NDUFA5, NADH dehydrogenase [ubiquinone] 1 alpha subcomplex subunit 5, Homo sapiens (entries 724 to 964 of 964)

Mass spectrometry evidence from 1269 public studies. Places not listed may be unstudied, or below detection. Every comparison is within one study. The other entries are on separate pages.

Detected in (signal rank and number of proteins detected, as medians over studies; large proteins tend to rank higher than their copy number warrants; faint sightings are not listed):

MAST109 cells	rank 5100 of 8700 (1 study)
LPS141 cells	rank 4400 of 6600 (1 study)
Mast97 cells	rank 5500 of 8700 (1 study)
KBM-7 cells	rank 5200 of 7500 (1 study)

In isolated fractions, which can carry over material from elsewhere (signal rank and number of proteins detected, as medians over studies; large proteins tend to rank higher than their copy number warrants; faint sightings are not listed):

SK-N-AS cells, plasma membrane	rank 11 of 4400 (1 study)
SK-N-BE(2)-C cells, plasma membrane	rank 51 of 4900 (1 study)
K562 cells, mitochondria	rank 73 of 3100 (1 study)
brain, extracellular matrix	rank 56 of 1200 (1 study)
MCF-12F cells, mitochondria	rank 87 of 2100 (1 study)
induced pluripotent stem cells, mitochondria-enriched membranes	rank 110 of 3300 (1 study)
HEK293T cells, mitochondria	rank 100 of 2800 (3 studies, 40 to 140)
NLF cells, plasma membrane	rank 140 of 4300 (1 study)
neuroblastoma xenograft, plasma membrane	rank 140 of 4300 (1 study)
myeloma plasma cells, cell surface	rank 100 of 2000 (1 study)
U2OS cells, mitochondria-enriched membranes	rank 150 of 3900 (1 study)
U2OS cells, mitochondrial membranes	rank 150 of 3600 (1 study)
HCT116 cells, mitochondria	rank 130 of 2700 (1 study)
IMR-5 cells, plasma membrane	rank 170 of 4500 (1 study)
NB-EBC1 cells, plasma membrane	rank 200 of 5000 (1 study)
K562 cells, mitochondria insoluble fraction	rank 160 of 2700 (1 study)
brain white matter, myelin	rank 220 of 4600 (1 study)
Kelly cells, plasma membrane	rank 200 of 3400 (1 study)
SH-SY5Y cells, cell surface	rank 200 of 2300 (1 study)
skeletal muscle, mitochondria-enriched fraction	rank 140 of 1100 (1 study)
retina, RIPA buffer extract	rank 300 of 4600 (1 study)
NGP cells, plasma membrane	rank 340 of 5500 (1 study)
MDA-MB-231 cells, mitochondria	rank 210 of 2100 (1 study)
HEK293 cells, mitochondria	rank 280 of 2900 (7 studies, 82 to 480)
HAP1 cells, mitochondria	rank 280 of 2700 (1 study)
fibroblasts, mitochondria-enriched membranes	rank 320 of 3100 (1 study)
SH-SY5Y cells, plasma membrane	rank 400 of 4600 (1 study)
NBL-S cells, plasma membrane	rank 410 of 4800 (1 study)
A549 cells, nucleus	rank 240 of 1500 (1 study)
T47D cells, mitochondria	rank 280 of 2100 (1 study)
K562 cells, mitochondria soluble fraction	rank 290 of 2200 (1 study)
HCT116 cells, membranes	rank 310 of 2400 (1 study)
dermal fibroblasts, extracellular matrix	rank 250 of 1400 (1 study)
substantia nigra, neuromelanin granules	rank 320 of 1800 (1 study)
hippocampus, RIPA buffer extract	rank 500 of 4200 (1 study)
MDA-MB-231 cells, nucleus	rank 560 of 4600 (1 study)
cerebral cortex, synaptosomes	rank 250 of 840 (1 study)
pancreatic cancer cell lines, nucleus	rank 450 of 2800 (1 study)
U2OS cells, nucleus	rank 350 of 1600 (1 study)
NCCIT cells, membranes	rank 520 of 3400 (1 study)
iPSC-derived cardiac fibroblast matrix, decellularized extracellular matrix	rank 690 of 5700 (1 study)
cerebral cortex, insoluble fraction	rank 320 of 1200 (1 study)
kidney tubulointerstitium, cellular fraction	rank 430 of 2000 (1 study)
HEK293 cells, nucleoplasm	rank 590 of 3700 (2 studies, 530 to 650)
glomerulus, cellular fraction	rank 510 of 2300 (1 study)
NCI-H358 tumoroids, extracellular matrix extract	rank 550 of 2500 (1 study)
HEK293F cells, microsomes	rank 650 of 3500 (1 study)
RPMI 8226 cells, cell surface	rank 600 of 2900 (2 studies, 500 to 700)
fetal cortex cerebroids, soluble ECM fraction	rank 600 of 2800 (1 study)
Jurkat cells, SMA-resistant membranes	rank 430 of 1500 (1 study)
MCF7 cells, membrane and organelle fraction	rank 480 of 1800 (1 study)
virions (Human betaherpesvirus 5 with Homo sapiens)	rank 620 of 2800 (1 study)
BLaER1 cells, chromatin	rank 810 of 4800 (1 study)
DOK cells, migrasomes	rank 570 of 2300 (1 study)
HEK293 cells, exported nanoparticle-condensate complexes	rank 610 of 2500 (1 study)
AMO-1 cells, cell surface	rank 690 of 3000 (2 studies, 590 to 780)
cerebral cortex, microvessels	rank 1000 of 6100 (1 study)
umbilical vein endothelial cells, mitochondria	rank 710 of 2900 (1 study)
KG-1a cells, SMA-resistant membranes	rank 700 of 2700 (1 study)
PC-3 cells, membranes	rank 930 of 4600 (1 study)
L363 cells, cell surface	rank 780 of 3000 (1 study)
16HBE14o- cells, microvesicles	rank 910 of 3800 (1 study)
EBV B lymphoblastoid cells, cell surface	rank 770 of 2700 (1 study)
U2OS cells, microtubule-enriched residue	rank 790 of 2800 (1 study)
engineered vascular tissue, soluble extract	rank 1400 of 8100 (1 study)
LAPC-4 cells, extracellular vesicles	rank 1200 of 5600 (1 study)
U2OS cells, chromatin	rank 910 of 3100 (1 study)
angular gyrus, Sarkosyl-soluble fraction	rank 1100 of 4000 (1 study)
retinal pigment epithelium, mitochondria-enriched fraction	rank 1100 of 4100 (1 study)
liver, low-speed pellet	rank 1000 of 3600 (1 study)
liver, microsomes	rank 1100 of 3800 (1 study)
pancreatic cancer cell lines, cell surface	rank 1100 of 3600 (1 study)
IMR-90 cells, soluble fraction	rank 1600 of 7100 (1 study)
MDA-MB-231 cells, membranes	rank 1200 of 4300 (1 study)
HEK293 cells, soluble fraction	rank 1300 of 4300 (1 study)
angular gyrus, sarkosyl-insoluble fraction	rank 1700 of 7500 (1 study)
glioblastoma cells, mitochondria-associated membranes	rank 1700 of 7500 (1 study)
spinal cord, synaptoneurosomes	rank 1500 of 5500 (1 study)
engineered vascular tissue, ECM-enriched extract (guanidine)	rank 1900 of 7800 (1 study)
IMR-90 cells, insoluble fraction	rank 2200 of 7300 (1 study)

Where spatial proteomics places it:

mitochondrion	U2OS cells, NCI-H1568 cells, NCI-H1975 cells, NCI-H2009 cells, NCI-H727 cells, Flp-In 293 cells, MRC-5 cells, fibroblasts, liver, HEK293 cells, SGBS adipocytes, THP-1 cells, iNeurons, iPSC-CMs, CFBE41o- cells, A549 cells

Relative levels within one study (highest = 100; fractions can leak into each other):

SK-BR-3 cells 100, LCC2 cells 73, HCC1569 cells 70, BT-549 cells 69, down to HCC1937 cells 57
hepatocytes 100, Kupffer cells 85, liver sinusoidal endothelial cells 9, hepatic stellate cells 9
HL-60 cells 100, OCI-AML5 cells 79, MOLM-13 cells 73, OCI-AML2 cells 65, down to U-937 cells 33
NUGC cells 100, MKN cells 44
SK-N-AS cells 100, CAL-33 cells 77, HEK293T cells 74, Jurkat cells 47
RPE1 cells 100, U2OS cells 86, HCT116 cells 61, HEK293T cells 57
HepG2 cells 100, Hep3B cells 97, SNU-387 cells 96, HLE cells 91, down to HuH-6 cells 46
K562 cells 100, NCI-H2030 cells 86, BLM cells 78, MCF7 cells 78, down to Jurkat cells 41
AsPC-1 cells 100, SW1990 cells 67, MIA PaCa-2 cells 61, HPAC cells 60, down to Panc 10.05 cells 34
HepG2 cells 100, Hep3B cells 98, SNU-387 cells 94, HLE cells 91, down to PH5CM-LTb1 cells 43
OVSAHO cells 100, A2780 cells 80, JHOC-5 cells 68, IGROV1 cells 67, down to KURAMOCHI cells 49
MCF-12F cells mitochondria 100, MDA-MB-231 cells mitochondria 42, T47D cells mitochondria 29
MCF10A cells 100, BT-549 cells 37, MDA-MB-231 cells 21
fractions of HEK293T cells: whole 100, REEP5-positive ER membrane vesicles 28, microsomes 17
fractions of MDA-MB-231 cells: motile vesicles 100, blebbisomes 73, large extracellular vesicles 22, small extracellular vesicles 1

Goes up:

human A375 melanoma cells | gemcitabine (20 nM, 24 h) vs untreated | 1.6x (n=3)
human ASC/TERT1 adipose-derived mesenchymal stem cells carrying an empty vector | osteogenic induction for 14 days vs growth medium (day 0), mock control cells | 1.5x (n=3)
human bone marrow-derived mesenchymal stromal cells expanded in culture | adipogenic differentiation (14 days) vs undifferentiated | 2.8x (n=5)
10-week cortical organoids differentiated from human induced pluripotent stem cells vs human induced pluripotent stem cells (UCLiOO017-A-1 line) | cortical organoids (BrainPhys medium) vs undifferentiated iPSCs | 2.1x (n=3)
adipocytes differentiated in culture from stromal vascular fraction cells of human subcutaneous adipose tissue | rosiglitazone vs solvent control | 3x (n=7)
human gingival fibroblasts cultured in vitro | HSV-1 infection 48 h vs 0 h | 1.8x (n=3)
human gingival fibroblasts cultured in vitro | HSV-1 infection 72 h vs 0 h | 1.7x (n=3)
human embryonic stem cell-derived skeletal muscle myotubes (GENEA016 line) differentiated in culture | testosterone, follistatin and myokine cocktail combined vs untreated | 1.5x (n=3)
NP-40-insoluble fraction of human IMR90 lung fibroblasts | replicative senescent vs proliferative | 2x (n=4)
H9 human embryonic stem cells differentiating into induced neurons by NGN2 induction | day 12 vs day 0 of neuronal differentiation | 1.3x (n=2)
human iPSC-derived NGN2-induced glial-free excitatory neurons (igNeurons) differentiated from iPSCs | 9 days of differentiation vs undifferentiated iPSCs | 2x (n=3)
human iPSC-derived NGN2-induced glial-free excitatory neurons (igNeurons) differentiated from iPSCs | day 40 neurons vs undifferentiated iPSCs | 3.4x (n=3)
human iPSC-derived cells carrying doxycycline-inducible NGN2, cultured feeder-free | day 7 of neuronal induction vs undifferentiated iPSCs | 1.8x (n=3)
human iPSC-derived cells carrying doxycycline-inducible NGN2, cultured feeder-free | day 14 of neuronal induction vs undifferentiated iPSCs | 2.1x (n=3)
infrarenal abdominal aorta tissue from human adults | aneurysm tissue without thrombus vs control aorta | 1.8x (n=5)
human iPSC-derived cardiomyocytes | day 60 vs day 5 of maturation, wild type | 3.9x (n=3)
human KOLF2.1J iPSCs differentiated into neurons in culture | day 7 of neuronal differentiation vs undifferentiated iPSCs | 3.6x (n=5)
human KOLF2.1J iPSCs differentiated into neurons in culture | day 10 of neuronal differentiation vs undifferentiated iPSCs | 5x (n=5)
human KOLF2.1J iPSCs differentiated into neurons in culture | day 14 of neuronal differentiation vs undifferentiated iPSCs | 4.2x (n=5)
human KOLF2.1J iPSCs differentiated into neurons in culture | day 21 of neuronal differentiation vs undifferentiated iPSCs | 4.5x (n=5)
human KOLF2.1J iPSCs differentiated into neurons in culture | day 28 of neuronal differentiation vs undifferentiated iPSCs | 3.7x (n=5)
human NGN3-inducible iPSC-derived neurons (NGN3m line) differentiated in culture | day 5 vs day 0 of doxycycline-induced NGN3 differentiation | 1.8x (n=3)
human NGN3-inducible iPSC-derived neurons (NGN3m line) differentiated in culture | day 5 vs day 3 of doxycycline-induced NGN3 differentiation | 1.7x (n=3)
human Ff-I01 iPSCs differentiated into hepatocyte-like cells in 2D culture | day 13 of differentiation vs day 0 iPSCs | 1.6x (n=3)
human Ff-I01 iPSCs differentiated into hepatocyte-like cells in 2D culture | day 17 of differentiation vs day 0 iPSCs | 3.2x (n=2)
human Ff-I01 iPSCs differentiated into hepatocyte-like cells in 2D culture | day 21 of differentiation vs day 0 iPSCs | 2x (n=3)
human jejunal enteroids derived from adult stem cells | basal-out suspension culture vs Matrigel culture, both in differentiation medium for 6 days | 1.5x (n=4)
human K562 chronic myeloid leukemia cells and their imatinib-resistant derivative ImR | imatinib-resistant ImR vs parental K562, both drug-free | 2.1x (n=4)
immortalized human KM155C25 skeletal muscle satellite cells | differentiation day 1 (24 h) vs proliferating myoblasts (day -1) | 1.3x (n=3)
immortalized human KM155C25 skeletal muscle satellite cells | differentiation day 2 (48 h) vs proliferating myoblasts (day -1) | 1.4x (n=3)
immortalized human KM155C25 skeletal muscle satellite cells | differentiation day 3 (72 h) vs proliferating myoblasts (day -1) | 1.4x (n=3)
immortalized human KM155C25 skeletal muscle satellite cells | differentiation day 4 (96 h) vs proliferating myoblasts (day -1) | 1.5x (n=3)
human MDA-MB-231 breast cancer cells | palbociclib (7 days) vs DMSO, in serum-containing medium | 1.4x (n=2)
human MDA-MB-231 breast cancer cells | palbociclib (7 days) vs DMSO, serum-free medium for the last 24 h | 1.4x (n=3)
human MDA-MB-231 triple-negative breast cancer cells | radioresistant vs parental (radiosensitive) | 1.7x (n=3)
human MM.1S multiple myeloma cells | E14 (1 µM, 18 h) vs DMSO | 2.1x (n=4)
primary human myotubes differentiated in culture from skeletal muscle myoblasts in serum-free medium | IGF1 supplementation vs none, day 8 of differentiation | 1.5x (n=4)
pancreatic cells differentiated in vitro from human embryonic stem cell line HUES8 | day 59 duct-like organoids vs day 13 pancreatic progenitors | 1.8x (n=3)
human PaTu-8902 pancreatic cancer cells | 500 nM brequinar (7 days) vs DMSO | 1.3x (n=3)
in vitro differentiated human SGBS adipocytes | 10 µM TBBPS vs DMSO (8 days) | 1.6x (n=4)
in vitro differentiated human SGBS adipocytes | 10 µM TCBPS vs DMSO (8 days) | 1.5x (n=4)
human SH-SY5Y neuroblastoma cells | retinoic acid in 10% FBS for 6 days vs undifferentiated | 1.6x (n=3)
vastus lateralis skeletal muscle of adult women | long-term endurance training vs untrained, in women | 1.4x (n=8)
human SW620 colorectal adenocarcinoma cells vs human SW480 colorectal adenocarcinoma cells | SW620 vs SW480 cells | 1.5x (n=3)
intact dorsal forebrain-enriched telencephalic organoids grown from human H9 embryonic stem cells | day 60 vs day 40 | 1.3x (n=3)
PMA-differentiated human THP-1 macrophages | MVA infection with cytosine arabinoside (12 h) vs mock-infected (12 h) | 1.3x (n=2)

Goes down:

ascending colon biopsies from pediatric patients | Crohn's disease affected area vs control | 2.2x (n=32)
ascending colon biopsies from pediatric patients | ulcerative colitis affected area vs control | 2.5x (n=30)
primary B cells isolated from human peripheral blood and cultured | EBV infection (2 days) vs uninfected | 1.3x (n=3)
human BE(2)-C MYCN-amplified neuroblastoma cells | MitoQ vs untreated | 1.7x (n=3)
primary human brain microvascular endothelial cells | paraquat (100 µM, 24 h) vs untreated | 3.5x (n=3)
primary human brain microvascular endothelial cells expanded in culture | 100 µM paraquat (24 h) vs untreated | 1.6x (n=3)
brain organoids derived from human induced pluripotent stem cells | prototypic OROV BeAn infection vs mock | 2x (n=3)
brain organoids derived from human induced pluripotent stem cells | novel reassortant OROV infection vs mock | 1.8x (n=3)
human BT-549 breast cancer cells vs human MCF-10A breast epithelial cells | BT-549 triple-negative breast cancer cells vs non-tumorigenic MCF-10A cells | 2.6x (n=9)
human BxPC-3 pancreatic ductal adenocarcinoma cells | RS-35d (20 µM, 24 h) vs DMSO vehicle | 1.8x (n=3)
cultured human cancer cells | IMT1 (96 h) vs untreated | 1.4x (n=5)
human cerebral organoids derived from stem cells | day 70 vs day 0 of differentiation | 1.4x (n=4)
human cerebral organoids derived from stem cells | day 120 vs day 0 of differentiation | 1.4x (n=4)
colorectal adenocarcinoma tissue of colorectal cancer patients vs colonic mucosa of colorectal cancer patients | colorectal adenocarcinoma vs matched benign colonic mucosa | 1.9x (n=15)
human DU145 prostate cancer cells | GC7 vs untreated | 2x (n=3)
cultured human granulosa cells from patients undergoing reproductive procedures | 30 µM cannabidiol for 24 h vs ethanol solvent control | 1.7x (n=5)
left ventricular heart tissue of humans | Barth syndrome vs non-failing donors | 3.3x (n=13)
human HEK293 cells | MRPS27 knockout vs wild type | 2.4x (n=4)
human HEK293 cells | MRPS31 knockout vs wild type | 2x (n=4)
human HEK293 Flp-In T-REx cells | ATP5MG-tFT vs ILE-Deg-tFT expression | 2x (n=4)
mitochondria isolated from human HEK293 cells | GTPBP8 knockout vs wild type | 3.1x (n=3)
human HEK293 cells | COX6B1 knockout vs wild type | 2.7x (n=3)
human HEK293 cells | ATP5F1B knockout vs wild type | 1.9x (n=3)
human HEK293 cells | SDHA knockout vs control | 1.7x (n=3)
human HEK cells with inducible His-tagged SPG7 | doxycycline-induced SPG7 E409Q vs uninduced (DMSO) | 1.5x (n=5)
human HEK293T cells | NDUFA8 knockout vs wild type | 1.5x (n=3)
human HEK293T cells | NDUFAF4 knockout vs wild type | 3.2x (n=3)
human HEK293T cells | NDUFB10 knockout vs wild type | 1.9x (n=3)
human HEK293T cells | NDUFS2 knockout vs wild type | 7.2x (n=3)
human HEK293T cells | ATP5PD knockout vs wild type | 2.1x (n=3)
immature hepatocytes (day 16 of differentiation) derived from human embryonic stem cells | HNF4A DNA-binding domain deletion vs wild type, at day 16 | 2.3x (n=4)
human HT-29 colorectal adenocarcinoma cells | 25 µM mitragynine (24 h) vs DMSO vehicle | 2.3x (n=5)
human HT-29 colorectal adenocarcinoma cells | 50 µM mitragynine (24 h) vs DMSO vehicle | 2x (n=5)
proliferative early-passage human IMR90 lung fibroblasts | hydrogen peroxide (2 h, lysed 24 h later) vs untreated | 1.5x (n=3)
human K562 cells stably transduced with a lentiviral vector | LIN28A overexpression vs empty vector | 1.4x (n=3)
formalin-fixed paraffin-embedded kidney explant tissue from humans | diabetic kidney disease vs non-diseased kidney | 2x (n=5)
liver tissue from patients with hepatocellular carcinoma | hepatocellular carcinoma tumor vs adjacent non-tumor tissue | 1.8x (n=124)
monocyte-derived myeloid cells from healthy human blood donors vs monocytes from healthy human blood donors | M2 macrophages vs monocytes | 1.7x (n=3)
human MCF-7 breast cancer cells FACS-sorted from 3D spheroids | co-culture with neural progenitor cells vs spheroids alone | 2x (n=4)
human MDA-MB-231 breast cancer cells | Melbourne Medium vs conventional DMEM, both in 2D culture | 1.6x (n=4)
human MDA-MB-231 triple-negative breast cancer cells | TR-57 (150 nM, 48 h) vs DMSO vehicle | 3.9x (n=11)
human MDA-MB-231 breast cancer cells vs human MCF-10A breast epithelial cells | MDA-MB-231 triple-negative breast cancer cells vs non-tumorigenic MCF-10A cells | 4.7x (n=9)
formalin-fixed paraffin-embedded pancreas tissue from people | pancreatoblastoma vs normal | 1.6x (n=9)
formalin-fixed paraffin-embedded pancreas tissue from people | pancreatic ductal adenocarcinoma vs normal | 1.7x (n=9)
human induced pluripotent stem cell-derived retinal pigment epithelium monolayers | 48 h after enzymatic dissociation vs undissociated monolayer | 1.4x (n=3)
human SK-N-SH neuroblastoma cells | West Nile virus infection vs mock | 1.7x (n=3)
human SUM159 breast cancer cells | MZ1-resistant vs parental | 2.1x (n=4)
human VCaP prostate cancer cells after 2 days in hormone-deprived medium | 1 nM R1881 for 28 h vs DMSO | 1.6x (n=3)

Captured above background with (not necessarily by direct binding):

RIME pull-downs from human 42D enzalutamide-resistant prostate cancer cells | ARNTL pull-down vs IgG, enzalutamide-resistant 42D cells | 3.9x (n=4)
anti-FLAG pull-downs from human CHLA-06 atypical teratoid rhabdoid tumor cells | 3xFLAG-AMBRA1 pull-down vs 3xFLAG alone | 2.3x (n=5)
GFP pull-downs from human cells | full-length MKLP2-GFP pull-down vs GFP alone | quantified only in MKLP2 full-length (n=3)
anti-FLAG pull-downs from human cultured cells | TMEM126A-Flag pull-down vs wild-type control, digitonin | 7.3x (n=3)
streptavidin pull-downs from human cultured cells expressing BirA*-Flag fusions | PHB2-BirA*-Flag pull-down vs BirA*-Flag alone | 8.4x (n=3)
streptavidin pull-downs of mitochondrial fractions from human cultured cells expressing TurboID (BF) fusions | NDUFA9 pull-down vs mitochondrial-targeted control, empty vector, DMSO | 2.2x (n=3)
GFP pull-downs from human cultured epithelial cells | TXNDC15-GFP pull-down vs control IP | 3.5x (n=2)
tagged-bait pull-downs from human Flp-In T-REx 293 cells | ADAR1 p150 EAA mutant bait vs GFP control bait, no interferon | 2.3x (n=3)
biotinylated DNA pull-downs from nuclear extracts of human glioblastoma stem cells | IQGAP3 promoter region 2 DNA pull-down vs control pull-down | quantified only in promoter region 2 (n=2)
immunoprecipitates from human HCT116 colon carcinoma cells | anti-p62 immunoprecipitation vs IgG control, trisomy 13 cells with bafilomycin A1 | quantified only in 13/3 p62 BafA1 (n=4)
GFP-Trap pull-downs from human HEK-293 T-REx Flp-In cells | GFP-METTL9 pull-down vs GFP alone | 3.2x (n=3)
anti-FLAG pull-downs from human HEK293 cells | Flag-OCIAD2 pull-down vs control | 8.9x (n=3)
anti-Strep pull-downs from human HEK293 Flp-In T-REx cells inducibly expressing SH-tagged bait | SH-SZT2 pull-down (starved) vs SH-GFP pull-down | quantified only in SZT2 starved (n=6)
anti-FLAG pull-downs from human HEK293 cells | FLAG-SFXN4 pull-down vs control pull-down | 16x (n=3)
streptavidin pull-downs of biotin-labelled proteins from human HEK293 cells expressing mitochondrial matrix-targeted APEX2 | MTS-APEX2 labelling pull-down vs negative control | 96x (n=3)
anti-GFP pull-downs from human HEK293 cells | GFP-NRBP1 pull-down vs wild-type cells (no GFP), untreated | 2.2x (n=5, technical repeats)
acyl-biotin exchange streptavidin pull-downs from human HEK293 cells | hydroxylamine-treated (S-palmitoylated protein enrichment) vs no hydroxylamine control | quantified only in hydroxylamine (n=4)
anti-FLAG pull-downs from human HEK293T cells | NDUFAB1-FLAG pull-down vs wild-type control pull-down | 3.7x (n=3)
Strep-Tactin pull-downs from human HEK293T cell lysate | ubiquitin pull-down vs empty beads | 4x (n=3)
streptavidin pull-downs of biotinylated proteins from human HEK293T cells transiently expressing APEX2 fusion proteins | GPER1-APEX2 proximity labelling vs APEX2-NES control | 2.6x (n=3)
anti-Flag pull-downs from human HEK293T cells | Flag-p62 pull-down vs empty vector pull-down | quantified only in Flag-p62 (n=3)
anti-His pull-downs from human HEK293T Flp-In T-REx cells after DSP cross-linking and digitonin lysis | AFG3L2-His pull-down vs cells without His-tagged bait | 6.9x (n=4)
anti-His pull-downs from human HEK293T Flp-In T-REx cells after DSP cross-linking and digitonin lysis | AFG3L2 E408Q-His pull-down vs cells without His-tagged bait | 5.9x (n=4)
RIME pull-downs from human LNCaP prostate cancer cells | ARNTL pull-down vs IgG, cells in FBS | 4.1x (n=4)
RIME pull-downs from human LNCaP prostate cancer cells | ARNTL pull-down vs IgG, cells treated with enzalutamide for 48 h | 4.4x (n=4)
anti-HA pull-downs from human MCF-10A cells | HA-PEAK3 pull-down vs empty vector pull-down, no EGF | quantified only in PEAK3 no EGF (n=3)
anti-HA pull-downs from human MCF-10A cells | HA-PEAK3 pull-down vs empty vector pull-down, both with EGF for 5 min | quantified only in PEAK3 EGF (n=3)
anti-EVI1 immunoprecipitates from nuclear lysates of human MUTZ3 cells vs IgG control immunoprecipitates from nuclear lysates of human MUTZ3 cells | EVI1 IP vs IgG IP, in 4x PLDLS cells | quantified only in EVI1 IP PLDLS (n=3)
pull-downs from nuclear and chromatin lysates of human THP-1 cells | CDK11 pull-down vs rabbit IgG, DMSO-treated cells | quantified only in CDK11 DMSO (n=3)

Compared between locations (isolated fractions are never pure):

extracellular vesicles isolated by density gradient from postmortem brain tissue of individuals with Alzheimer's disease | density fraction 7 (mitochondria-enriched EVs) vs fraction 4 (endo-lysosomal-enriched EVs) | 11x higher (n=8)
extracellular vesicles isolated by density gradient from postmortem brain tissue of individuals with Alzheimer's disease | density fraction 8 vs fraction 1 | 23x higher (n=5)
Homo sapiens CD4+ T cells | membrane/organelle fraction vs cytosol, resting cells | 8.8x higher (n=3)
Homo sapiens | foreskin fibroblasts vs HS980 embryonic stem cells | 1.3x higher (n=3)
human HEK293T cells expressing cleavable epitope-tagged REEP5 | microsomes vs cell lysate | 4.9x lower (n=3)
Homo sapiens | hepatic stellate cells vs hepatocytes | 5.9x lower (n=3)
Homo sapiens iPSC-derived cortical neurons | neurites vs somata, wild-type ZNF804A | 1.9x lower (n=5)
Homo sapiens | KURAMOCHI vs OVSAHO cells | 2x lower (n=6)
Homo sapiens | liver sinusoidal endothelial cells vs hepatocytes | 9.9x lower (n=3)
extracellular vesicles from human MDA-MB-231 breast cancer cells | MoVes vs small EVs | 220x higher (n=3)
Homo sapiens | hSYN1::dTomato+ neurons vs SOX2::EGFP+ progenitors at day 40 | 1.6x higher (n=3)
Homo sapiens | hSYN1::dTomato+ neurons vs SOX2::EGFP+ progenitors at day 60 | 1.6x higher (n=3)
Homo sapiens | hSYN1::dTomato+ neurons vs SOX2::EGFP+ progenitors at day 90 | 1.5x higher (n=3)
Homo sapiens | hSYN1::dTomato+ neurons vs SOX2::EGFP+ progenitors at day 120 | 1.3x higher (n=3)
Homo sapiens | PC3 vs 22RV1 cells, both vehicle controls in full medium | 2x lower (n=2)
Homo sapiens | regulatory T cells vs conventional CD4+ T cells | 2.1x lower (n=3)
Homo sapiens | RKO cells vs iPSCs | 1.5x higher (n=3)
Homo sapiens | skull vs pelvis | 1.8x higher (n=15)